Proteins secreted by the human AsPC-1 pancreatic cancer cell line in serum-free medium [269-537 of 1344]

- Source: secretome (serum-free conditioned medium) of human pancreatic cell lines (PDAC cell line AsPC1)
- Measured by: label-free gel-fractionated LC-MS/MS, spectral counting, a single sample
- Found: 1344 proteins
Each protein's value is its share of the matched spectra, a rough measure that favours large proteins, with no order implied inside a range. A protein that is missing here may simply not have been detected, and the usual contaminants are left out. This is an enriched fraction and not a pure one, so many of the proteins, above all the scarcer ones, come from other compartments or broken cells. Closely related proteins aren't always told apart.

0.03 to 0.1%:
- AARS1 (Alanine--tRNA ligase, cytoplasmic)
- ABHD14B (Putative protein-lysine deacylase ABHD14B)
- ACLY (ATP-citrate synthase)
- ACTR2 (Actin-related protein 2)
- ACY1 (Aminoacylase-1)
- ADAM9 (Disintegrin and metalloproteinase domain-containing protein 9)
- AGA (N(4)-(beta-N-acetylglucosaminyl)-L-asparaginase)
- AGR2 (Anterior gradient protein 2 homolog)
- AHNAK (Neuroblast differentiation-associated protein AHNAK)
- AKR1A1 (Aldo-keto reductase family 1 member A1)
- AKR1C3/AKR1C4 (Aldo-keto reductase family 1 member C3)
- ALDH1A3 (Retinaldehyde dehydrogenase 3)
- ALDOC (Fructose-bisphosphate aldolase C)
- ALPG (Alkaline phosphatase, germ cell type)
- AMY2A (Pancreatic alpha-amylase)
- ANG (Angiogenin)
- ANP32A/ANP32D (Acidic leucine-rich nuclear phosphoprotein 32 family member A)
- ANXA4 (Annexin A4)
- APEX1 (DNA repair nuclease/redox regulator APEX1)
- ARHGDIA (Rho GDP-dissociation inhibitor 1)
- ARPC1B (Actin-related protein 2/3 complex subunit 1B)
- ARPC2 (Actin-related protein 2/3 complex subunit 2)
- ARPC3 (Actin-related protein 2/3 complex subunit 3)
- ASAH1 (Acid ceramidase)
- ASL (Argininosuccinate lyase)
- ATP6AP2 (Renin receptor)
- AXL (Tyrosine-protein kinase receptor UFO)
- B3GALT5 (Beta-1,3-galactosyltransferase 5)
- B3GNT3 (N-acetyllactosaminide beta-1,3-N-acetylglucosaminyltransferase 3)
- B4GALT5/B4GALT6 (Beta-1,4-galactosyltransferase 5)
- B4GAT1 (Beta-1,4-glucuronyltransferase 1)
- BLVRB (Flavin reductase (NADPH))
- BMP4 (Bone morphogenetic protein 4)
- BPNT1 (3'(2'),5'-bisphosphate nucleotidase 1)
- BTD (Biotinidase)
- CAB39 (Calcium-binding protein 39)
- CACYBP (Calcyclin-binding protein)
- CAND1 (Cullin-associated NEDD8-dissociated protein 1)
- CAP1/CAP2 (Adenylyl cyclase-associated protein 1)
- CAPN1 (Calpain-1 catalytic subunit)
- CAPZA1 (F-actin-capping protein subunit alpha-1)
- CAPZB (F-actin-capping protein subunit beta)
- CARS1 (Cysteine--tRNA ligase, cytoplasmic)
- CBX3 (Chromobox protein homolog 3)
- CCL15/CCL3/CCL23 (C-C motif chemokine 15)
- CCT2 (T-complex protein 1 subunit beta)
- CCT3 (T-complex protein 1 subunit gamma)
- CCT4 (T-complex protein 1 subunit delta)
- CCT5 (T-complex protein 1 subunit epsilon)
- CCT7 (T-complex protein 1 subunit eta)
- CDCP1 (CUB domain-containing protein 1)
- CDH1 (Cadherin-1)
- CEACAM6 (Cell adhesion molecule CEACAM6)
- CGREF1 (Cell growth regulator with EF hand domain protein 1)
- CHIA (Acidic mammalian chitinase)
- CHID1 (Chitinase domain-containing protein 1)
- CHST11 (Carbohydrate sulfotransferase 11)
- CMBL (Carboxymethylenebutenolidase homolog)
- CMPK1 (UMP-CMP kinase)
- CNDP2 (Cytosolic non-specific dipeptidase)
- COL17A1 (Collagen alpha-1(XVII) chain)
- COL1A1 (Collagen alpha-1(I) chain)
- COL1A2 (Collagen alpha-2(I) chain)
- COL6A3 (Collagen alpha-3(VI) chain)
- COMP (Cartilage oligomeric matrix protein)
- CORO1B (Coronin-1B)
- CORO1C (Coronin-1C)
- CPPED1 (Serine/threonine-protein phosphatase CPPED1)
- CREG1 (Protein CREG1)
- CRIM1 (Cysteine-rich motor neuron 1 protein)
- CST1 (Cystatin-SN)
- CSTB (Cystatin-B)
- CTBS (Di-N-acetylchitobiase)
- CTTN (Src substrate cortactin)
- DARS1 (Aspartate--tRNA ligase, cytoplasmic)
- DBI (Acyl-CoA-binding protein)
- DCPS (m7GpppX diphosphatase)
- DDAH1 (N(G),N(G)-dimethylarginine dimethylaminohydrolase 1)
- DDAH2 (Putative hydrolase DDAH2)
- DHX9 (ATP-dependent RNA helicase A)
- DPP3 (Dipeptidyl peptidase 3)
- DSC2 (Desmocollin-2)
- DYNC1H1 (Cytoplasmic dynein 1 heavy chain 1)
- ECI1 (Enoyl-CoA delta isomerase 1, mitochondrial)
- EEF1G (Elongation factor 1-gamma)
- EFNA1 (Ephrin-A1)
- EFNB1 (Ephrin-B1)
- EIF3B (Eukaryotic translation initiation factor 3 subunit B)
- EPCAM (Epithelial cell adhesion molecule)
- EPDR1 (Mammalian ependymin-related protein 1)
- EPRS1 (Bifunctional glutamate/proline--tRNA ligase)
- ERAP1 (Endoplasmic reticulum aminopeptidase 1)
- ERBB3 (Receptor tyrosine-protein kinase erbB-3)
- EXT1 (Exostosin-1)
- EXT2 (Exostosin-2)
- F11R (Junctional adhesion molecule A)
- FAH (Fumarylacetoacetase)
- FGF19 (Fibroblast growth factor 19)
- FKBP4 (Peptidyl-prolyl cis-trans isomerase FKBP4)
- FLRT3 (Leucine-rich repeat transmembrane protein FLRT3)
- FSTL3 (Follistatin-related protein 3)
- FTH1 (Ferritin heavy chain)
- G6PD (Glucose-6-phosphate 1-dehydrogenase)
- GAA (Lysosomal alpha-glucosidase)
- GARS1 (Glycine--tRNA ligase)
- GBA1 (Lysosomal acid glucosylceramidase)
- GDA (Guanine deaminase)
- GDF15 (Growth/differentiation factor 15)
- GDI1 (Rab GDP dissociation inhibitor alpha)
- GGH (Gamma-glutamyl hydrolase)
- GLA (Alpha-galactosidase A)
- GLOD4 (Glyoxalase domain-containing protein 4)
- GNPDA1 (Glucosamine-6-phosphate deaminase 1)
- GNPTG (N-acetylglucosamine-1-phosphotransferase subunit gamma)
- GOLM1 (Golgi membrane protein 1)
- GOT1 (Aspartate aminotransferase, cytoplasmic)
- GPA33 (Cell surface A33 antigen)
- GSS (Glutathione synthetase)
- H2BC13/H2BC14/H2BC15/… (Histone H2B type 1-L)
- H4C1 (Histone H4)
- HARS1/HARS2 (Histidine--tRNA ligase, cytoplasmic)
- HGFAC (Hepatocyte growth factor activator serine protease)
- HLA-A (HLA class I histocompatibility antigen, A alpha chain)
- HMGA1 (High mobility group protein HMG-I/HMG-Y)
- HPRT1 (Hypoxanthine-guanine phosphoribosyltransferase)
- HS3ST1 (Heparan sulfate glucosamine 3-O-sulfotransferase 1)
- HSPB1 (Heat shock protein beta-1)
- HSPD1 (60 kDa heat shock protein, mitochondrial)
- HSPE1 (10 kDa heat shock protein, mitochondrial)
- HSPH1 (Heat shock protein 105 kDa)
- HYOU1 (Hypoxia up-regulated protein 1)
- IDUA (Alpha-L-iduronidase)
- IGFBP2 (Insulin-like growth factor-binding protein 2)
- IGLL5/IGLC1 (Immunoglobulin lambda-1 light chain)
- IL18 (Interleukin-18)
- INS/INS-IGF2 (Insulin)
- IPO5/RANBP6 (Importin-5)
- ITGA2 (Integrin alpha-2)
- ITGA6 (Integrin alpha-6)
- ITGB1 (Integrin beta-1)
- JUP/CTNNB1 (Junction plakoglobin)
- KPNB1 (Importin subunit beta-1)
- LAP3 (Cytosol aminopeptidase)
- LDHB/LDHC (L-lactate dehydrogenase B chain)
- LIPH (Lipase member H)
- LOXL4 (Lysyl oxidase homolog 4)
- LRP1 (Prolow-density lipoprotein receptor-related protein 1)
- LSR (Lipolysis-stimulated lipoprotein receptor)
- LTA4H (Leukotriene A-4 hydrolase)
- MAN1A1 (Mannosyl-oligosaccharide 1,2-alpha-mannosidase IA)
- MAN2B1 (Lysosomal alpha-mannosidase)
- MANBA (Beta-mannosidase)
- MAPRE1 (Microtubule-associated protein RP/EB family member 1)
- MAT2A (S-adenosylmethionine synthase isoform type-2)
- MGAT4B (Alpha-1,3-mannosyl-glycoprotein 4-beta-N-acetylglucosaminyltransferase B)
- MGAT5/CCDC126 (Alpha-1,6-mannosylglycoprotein 6-beta-N-acetylglucosaminyltransferase A)
- MMP1 (Interstitial collagenase)
- MUC5AC/MUC2 (Mucin-5AC)
- MYL6 (Myosin light polypeptide 6)
- MYOF (Myoferlin)
- NAGLU (Alpha-N-acetylglucosaminidase)
- NAPRT (Nicotinate phosphoribosyltransferase)
- NAXE (NAD(P)H-hydrate epimerase)
- NBL1 (Neuroblastoma suppressor of tumorigenicity 1)
- NOMO2/NOMO3 (BOS complex subunit NOMO2)
- NPM1 (Nucleophosmin)
- NQO1 (NAD(P)H dehydrogenase [quinone] 1)
- NUDT5 (ADP-sugar pyrophosphatase)
- OLA1 (Obg-like ATPase 1)
- OTUB1 (Ubiquitin thioesterase OTUB1)
- P0DOX7 (Immunoglobulin kappa light chain)
- PAFAH1B3 (Platelet-activating factor acetylhydrolase IB subunit alpha1)
- PCBD1 (Pterin-4-alpha-carbinolamine dehydratase)
- PCBP1/PCBP4 (Poly(rC)-binding protein 1)
- PCNA (Proliferating cell nuclear antigen)
- PCSK5 (Proprotein convertase subtilisin/kexin type 5)
- PCSK6 (Proprotein convertase subtilisin/kexin type 6)
- PDLIM1 (PDZ and LIM domain protein 1)
- PDXK (Pyridoxal kinase)
- PGLS (6-phosphogluconolactonase)
- PLA2R1 (Secretory phospholipase A2 receptor)
- PLAUR (Urokinase plasminogen activator surface receptor)
- PLBD1 (Phospholipase B-like 1)
- PLCB3 (1-phosphatidylinositol 4,5-bisphosphate phosphodiesterase beta-3)
- PLIN3 (Perilipin-3)
- POSTN (Periostin)
- PPA1 (Inorganic pyrophosphatase)
- PPT1 (Palmitoyl-protein thioesterase 1)
- PRDX2 (Peroxiredoxin-2)
- PRDX6 (Peroxiredoxin-6)
- PRKCSH (Glucosidase 2 subunit beta)
- PRNP (Major prion protein)
- PROCR (Endothelial protein C receptor)
- PRSS23 (Serine protease 23)
- PSAT1 (Phosphoserine aminotransferase)
- PSMA2 (Proteasome subunit alpha type-2)
- PSMA3 (Proteasome subunit alpha type-3)
- PSMA4 (Proteasome subunit alpha type-4)
- PSMA5 (Proteasome subunit alpha type-5)
- PSMB2 (Proteasome subunit beta type-2)
- PSMB3 (Proteasome subunit beta type-3)
- PSMB4 (Proteasome subunit beta type-4)
- PSMB5 (Proteasome subunit beta type-5)
- PSMB7 (Proteasome subunit beta type-7)
- PSMB8 (Proteasome subunit beta type-8)
- PSMD2 (26S proteasome non-ATPase regulatory subunit 2)
- PSME2 (Proteasome activator complex subunit 2)
- PTGDS (Prostaglandin-H2 D-isomerase)
- PTPRS (Receptor-type tyrosine-protein phosphatase S)
- PVR (Poliovirus receptor)
- RAB11B/RAB11A (Ras-related protein Rab-11B)
- RAN (GTP-binding nuclear protein Ran)
- RNASE4 (Ribonuclease 4)
- RNH1 (Ribonuclease inhibitor)
- RPL10A (Large ribosomal subunit protein uL1)
- RPL12 (Large ribosomal subunit protein uL11)
- RPLP0/RPLP0P6 (Large ribosomal subunit protein uL10)
- RPLP2/RPLP1 (Large ribosomal subunit protein P2)
- S100A11 (Protein S100-A11)
- S100A16 (Protein S100-A16)
- S100A6 (Protein S100-A6)
- SDC1 (Syndecan-1)
- SDF4 (45 kDa calcium-binding protein)
- SEC23A (Protein transport protein Sec23A)
- SECTM1 (Secreted and transmembrane protein 1)
- SEMA3B (Semaphorin-3B)
- SEMA3C (Semaphorin-3C)
- SEPTIN2 (Septin-2)
- SERPINB5 (Serpin B5)
- SERPINF1 (Pigment epithelium-derived factor)
- SERPINH1 (Serpin H1)
- SET/SETSIP (Protein SET)
- SEZ6L2 (Seizure 6-like protein 2)
- SHH/IHH (Sonic hedgehog protein)
- SIAE (Sialate O-acetylesterase)
- SND1 (Staphylococcal nuclease domain-containing protein 1)
- SPINT2 (Kunitz-type protease inhibitor 2)
- STIP1 (Stress-induced-phosphoprotein 1)
- STMN1/STMN4/SREBF1 (Stathmin)
- TAGLN (Transgelin)
- TAGLN2 (Transgelin-2)
- TARS1 (Threonine--tRNA ligase 1, cytoplasmic)
- TBCA (Tubulin-specific chaperone A)
- TCN2 (Transcobalamin-2)
- TFPI (Tissue factor pathway inhibitor)
- TGM2/TGM4 (Protein-glutamine gamma-glutamyltransferase 2)
- TGOLN2 (Trans-Golgi network integral membrane protein 2)
- THOP1 (Thimet oligopeptidase)
- TNFRSF12A (Tumor necrosis factor receptor superfamily member 12A)
- TNFSF15 (Tumor necrosis factor ligand superfamily member 15)
- TPP2 (Tripeptidyl-peptidase 2)
- TPT1/TPT1P8 (Translationally-controlled tumor protein)
- TSN (Translin)
- TTN (Titin)
- TUBB/TUBB8B (Tubulin beta chain)
- TWF2/TLR9 (Twinfilin-2)
- TXN (Thioredoxin)
- UBE2I (SUMO-conjugating enzyme UBC9)
- UBE2N (Ubiquitin-conjugating enzyme E2 N)
- UBE2V1 (Ubiquitin-conjugating enzyme E2 variant 1)
- VGF (Neurosecretory protein VGF)
- VIL1 (Villin-1)
- VSTM2L (V-set and transmembrane domain-containing protein 2-like protein)
- VWA1 (von Willebrand factor A domain-containing protein 1)
- WARS1 (Tryptophan--tRNA ligase, cytoplasmic)
- WFDC2 (WAP four-disulfide core domain protein 2)
- XYLT1 (Xylosyltransferase 1)
- YWHAH (14-3-3 protein eta)
- ZG16B (Pancreatic adenocarcinoma up-regulated factor)